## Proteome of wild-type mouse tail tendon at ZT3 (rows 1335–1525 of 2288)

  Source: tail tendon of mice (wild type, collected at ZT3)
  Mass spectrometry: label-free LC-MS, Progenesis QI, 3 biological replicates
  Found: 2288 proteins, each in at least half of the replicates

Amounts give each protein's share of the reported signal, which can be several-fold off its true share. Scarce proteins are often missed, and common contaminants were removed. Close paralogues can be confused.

Rank	Gene	Name	Abundance (ppm)
1335	Cspg4	Chondroitin sulfate proteoglycan 4	14
1336	Ak3	GTP:AMP phosphotransferase AK3, mitochondrial	14
1337	Gnaq	Guanine nucleotide-binding protein G(q) subunit alpha	14
1338	Abhd12	Monoacylglycerol lipase ABHD12	14
1339	Pnp	Purine nucleoside phosphorylase	14
1340	Rpl23a	Rpl23a protein	14
1341	Hnrnpr	Heterogeneous nuclear ribonucleoprotein Q	14
1342	Mcpt4	Mast cell protease 4	14
1343	Acaa1b	3-ketoacyl-CoA thiolase B, peroxisomal	14
1344	Ace	Angiotensin-converting enzyme	14
1345	Ambp	Protein AMBP	14
1346	Snrnp200	U5 small nuclear ribonucleoprotein 200 kDa helicase	14
1347	Dynll2	Dynein light chain 2, cytoplasmic	14
1348	Macrod1	ADP-ribose glycohydrolase MACROD1	14
1349	Cyp20a1	Cytochrome P450 20A1	14
1350	Aldh1a1	Aldehyde dehydrogenase 1A1	14
1351	Eml2	Echinoderm microtubule-associated protein-like 2	14
1352	Psmc6	26S proteasome regulatory subunit 10B	14
1353	Stt3b	Dolichyl-diphosphooligosaccharide--protein glycosyltransferase subunit STT3B	14
1354	Cmpk1	UMP-CMP kinase	14
1355	Acadvl	Very long-chain specific acyl-CoA dehydrogenase, mitochondrial	14
1356	Sod2	Superoxide dismutase [Mn], mitochondrial	14
1357	Fh	Fumarate hydratase, mitochondrial	14
1358	Armc3	Armadillo repeat-containing protein 3	14
1359	Ewsr1	RNA-binding protein EWS	14
1360	Cpne1	Copine-1	14
1361	Sec24c	Protein Sec24c	13
1362	Abca3	Phospholipid-transporting ATPase ABCA3	13
1363	Eif3a	Eukaryotic translation initiation factor 3 subunit A	13
1364	Accs	1-aminocyclopropane-1-carboxylate synthase-like protein 1	13
1365	Rasl2-9	GTP-binding nuclear protein Ran, testis-specific isoform	13
1366	Pgrmc1	Membrane-associated progesterone receptor component 1	13
1367	Snx3	Sorting nexin-3	13
1368	Dbn1	Drebrin	13
1369	Rpl36	60S ribosomal protein L36	13
1370	Olfml2b	Olfactomedin-like protein 2B	13
1371	Dhx9	ATP-dependent RNA helicase A	13
1372	Tjp1	Tight junction protein 1	13
1373	Farsb	Phenylalanine--tRNA ligase beta subunit	13
1374	Cep70	Centrosomal protein of 70 kDa	13
1375	Ube2v1	Ubiquitin-conjugating enzyme E2 variant 1	13
1376	Ski	Ski oncogene	13
1377	Txnl1	Thioredoxin-like protein 1	13
1378	Lap3	Cytosol aminopeptidase	13
1379	Ptms	Ptms protein	13
1380	Tpd52	Tumor protein D52	13
1381	Rab6a	Ras-related protein Rab-6A	13
1382	Zfp169	Zinc finger protein 169	13
1383	Tmem43	Transmembrane protein 43	13
1384	Abcd1	ATP-binding cassette sub-family D member 1	13
1385	Atp1b1	Sodium/potassium-transporting ATPase subunit beta-1	13
1386	Cct7	T-complex protein 1 subunit eta	13
1387	Ndufc2	NADH dehydrogenase [ubiquinone] 1 subunit C2	13
1388	Nxpe3	Family with sequence similarity 55, member C	13
1389	Slc25a12	Calcium-binding mitochondrial carrier protein Aralar1	13
1390	Hp1bp3	Heterochromatin protein 1-binding protein 3	13
1391	P3h3	Prolyl 3-hydroxylase 3	13
1392	H1foo	Histone H1oo	13
1393	Suclg1	Succinate--CoA ligase [ADP/GDP-forming] subunit alpha, mitochondrial	13
1394	Uqcr10	Cytochrome b-c1 complex subunit 9	13
1395	Ube2v2	Ubiquitin-conjugating enzyme E2 variant 2	13
1396	Snap91	Clathrin coat assembly protein AP180	13
1397	Gm5422	Protein Gm5422	13
1398	Rps24	40S ribosomal protein S24	13
1399	Adamtsl1	ADAMTS-like protein 1	13
1400	Cct6a	T-complex protein 1 subunit zeta	13
1401	Nsdhl	Sterol-4-alpha-carboxylate 3-dehydrogenase, decarboxylating	12
1402	Cald1	Protein Cald1	12
1403	Ddx39b	Putative uncharacterized protein	12
1404	Sf3a1	Putative uncharacterized protein	12
1405	Tnnt3	Troponin T, fast skeletal muscle	12
1406	Pitpna	Phosphatidylinositol transfer protein alpha isoform	12
1407	Bub1	Mitotic checkpoint serine/threonine-protein kinase BUB1	12
1408	Flot1	Flotillin-1	12
1409	Mamdc2	MAM domain-containing protein 2	12
1410	Prpsap2	Phosphoribosyl pyrophosphate synthase-associated protein 2	12
1411	Rps26	Small ribosomal subunit protein eS26	12
1412	Dnajb11	DnaJ homolog subfamily B member 11	12
1413	Arfgap3	ADP-ribosylation factor GTPase-activating protein 3	12
1414	Dctn1	Dynactin subunit 1	12
1415	Hprt1	Hypoxanthine-guanine phosphoribosyltransferase	12
1416	Wdfy1	WD repeat and FYVE domain-containing protein 1	12
1417	Fasn	Fatty acid synthase	12
1418	Atp6v1e1	V-type proton ATPase subunit E 1	12
1419	Ddah1	N(G),N(G)-dimethylarginine dimethylaminohydrolase 1	12
1420	Plek	Pleckstrin	12
1421	Got1	Aspartate aminotransferase, cytoplasmic	12
1422	Cast	Cast protein	12
1423	Kiaa1033	WASH complex subunit 7	12
1424	Tnni2	Troponin I, fast skeletal muscle	12
1425	Ahcyl2	Putative adenosylhomocysteinase 3	12
1426	Oat	Ornithine aminotransferase, mitochondrial	12
1427	Vmn2r122	Putative pheromone receptor	12
1428	Ranbp9	Ran-binding protein 9	12
1429	Mybpc1	Protein Mybpc1	12
1430	Lemd2	LEM domain-containing protein 2	12
1431	Rab6b	Ras-related protein Rab-6B	12
1432	Ube2t	Ubiquitin-conjugating enzyme E2 T	12
1433	Pcyox1	Prenylcysteine oxidase 1	12
1434	Krt19	Keratin, type I cytoskeletal 19	12
1435	Fyn	Tyrosine-protein kinase Fyn	12
1436	Itgav	Alpha v integrin	12
1437	Ccdc93	Coiled-coil domain-containing protein 93	12
1438	Q7M0F3	Glutathione transferase class mu chain Yb5	12
1439	Rangap1	Ran GTPase-activating protein 1	12
1440	Gsto1	Glutathione S-transferase omega-1	12
1441	Cul3	Cullin-3	12
1442	1700071K01Rik	Prohibitin	12
1443	Csrp1	Cysteine and glycine-rich protein 1	12
1444	Fbl	Putative uncharacterized protein	12
1445	Zadh2	Zinc-binding alcohol dehydrogenase domain-containing protein 2	12
1446	Cyc1	Cytochrome c1, heme protein, mitochondrial	12
1447	Flot2	Flotillin-2	12
1448	Cox6c	Cytochrome c oxidase subunit 6C	12
1449	Serpinc1	Antithrombin-III	11
1450	Sart1	U4/U6.U5 tri-snRNP-associated protein 1	11
1451	Pabpc4	Polyadenylate-binding protein	11
1452	Rhog	Rho-related GTP-binding protein RhoG	11
1453	Ass1	Argininosuccinate synthase	11
1454	Cbr3	Carbonyl reductase [NADPH] 3	11
1455	Kpna4	Importin subunit alpha-3	11
1456	Ppfibp1	Liprin-beta-1	11
1457	Acot9	Acyl-coenzyme A thioesterase 9, mitochondrial	11
1458	Atp2b4	Plasma membrane calcium-transporting ATPase 4	11
1459	Ecm2	Extracellular matrix protein 2	11
1460	Tpm4	Tropomyosin alpha-4 chain	11
1461	Ndufa2	NADH dehydrogenase [ubiquinone] 1 alpha subcomplex subunit 2	11
1462	Tmod3	Putative uncharacterized protein	11
1463	Cacna2d1	Voltage-dependent calcium channel subunit alpha-2/delta-1	11
1464	Sep15	15 kDa selenoprotein	11
1465	Akr1c18	Aldo-keto reductase family 1 member C18	11
1466	Yars1	Tyrosine--tRNA ligase, cytoplasmic	11
1467	Trip12	E3 ubiquitin-protein ligase TRIP12	11
1468	Clec3a	C-type lectin domain family 3 member A	11
1469	Psmd6	Putative uncharacterized protein	11
1470	Txnrd1	Thioredoxin reductase 1, cytoplasmic	11
1471	Clec11a	C-type lectin domain family 11 member A	11
1472	Ptpn11	Tyrosine-protein phosphatase non-receptor type 11	11
1473	Carhsp1	Calcium-regulated heat stable protein 1	11
1474	Cstb	Cystatin-B	11
1475	Arl8b	ADP-ribosylation factor-like protein 8B	11
1476	Tfg	PB1 domain-containing protein	11
1477	G0YP42	Anti-human Langerin 2G3 lambda chain	11
1478	Rad23b	Putative uncharacterized protein	11
1479	Hexb	Beta-hexosaminidase subunit beta	11
1480	Eps15	Epidermal growth factor receptor substrate 15	11
1481	Srpx2	Sushi repeat-containing protein SRPX2	11
1482	Mpp1	55 kDa erythrocyte membrane protein	11
1483	Pa2g4	Proliferation-associated protein 2G4	11
1484	Eif3d	Eukaryotic translation initiation factor 3 subunit D	11
1485	Ppa2	Inorganic pyrophosphatase 2, mitochondrial	11
1486	Sncg	Gamma-synuclein	11
1487	Eif2s1	Eukaryotic translation initiation factor 2 subunit 1	11
1488	Plod2	Procollagen-lysine,2-oxoglutarate 5-dioxygenase 2	11
1489	Srm	Spermidine synthase	11
1490	Prpf19	Pre-mRNA-processing factor 19	11
1491	Sec22b	Vesicle-trafficking protein SEC22b	11
1492	Afm	Afamin	11
1493	Api5	Putative uncharacterized protein	11
1494	Dynlrb1	Dynein light chain roadblock-type 1	11
1495	Chchd3	MICOS complex subunit Mic19	11
1496	Bcap31	Putative uncharacterized protein	11
1497	Spr	Sepiapterin reductase	11
1498	Anp32b	Acidic leucine-rich nuclear phosphoprotein 32 family member B	11
1499	Abhd14b	Protein ABHD14B	10
1500	Septin6	Septin-6	10
1501	Tas2r109	Taste receptor type 2	10
1502	Npepps	Puromycin-sensitive aminopeptidase	10
1503	Casp3	Caspase-3	10
1504	Cpt2	Carnitine O-palmitoyltransferase 2, mitochondrial	10
1505	Qars	Glutamine--tRNA ligase	10
1506	Gaa	Lysosomal alpha-glucosidase	10
1507	Bmp1	Bone morphogenetic protein 1	10
1508	Uaca	Uveal autoantigen with coiled-coil domains and ankyrin repeats	10
1509	Rpl24	Putative uncharacterized protein	10
1510	Rpl35	Large ribosomal subunit protein uL29	10
1511	Oxct1	Succinyl-CoA:3-ketoacid coenzyme A transferase 1, mitochondrial	10
1512	Ppa1	Inorganic pyrophosphatase	10
1513	Ttc38	Tetratricopeptide repeat protein 38	10
1514	Mtap	S-methyl-5'-thioadenosine phosphorylase	10
1515	Ccdc90b	Coiled-coil domain-containing protein 90B, mitochondrial	10
1516	Sfpq	Splicing factor, proline- and glutamine-rich	10
1517	Nt5c	5'(3')-deoxyribonucleotidase, cytosolic type	10
1518	Idh3g	Isocitrate dehydrogenase	10
1519	Mpp6	Membrane protein, palmitoylated 6 (MAGUK p55 subfamily member 6), isoform CRA_b	10
1520	Slc25a22	Mitochondrial glutamate carrier 1	10
1521	Cpxm2	Inactive carboxypeptidase-like protein X2	10
1522	Ndufv2	NADH dehydrogenase [ubiquinone] flavoprotein 2, mitochondrial	9.9
1523	Itga2	Integrin alpha-2	9.9
1524	Vat1l	Synaptic vesicle membrane protein VAT-1 homolog-like	9.9
1525	Snx9	Sorting nexin	9.9